**Cavia porcellus UQCRFS1 – Cytochrome b-c1 complex subunit Rieske, mitochondrial**

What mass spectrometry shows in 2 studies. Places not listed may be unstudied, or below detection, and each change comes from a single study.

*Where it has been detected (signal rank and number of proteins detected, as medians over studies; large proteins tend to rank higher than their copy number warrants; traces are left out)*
- cochlea  no. 550 of 1300 (1 study)
- retina  no. 1700 of 6600 (1 study)
- choroid  no. 1900 of 6700 (1 study)
- sclera  no. 2300 of 6100 (1 study)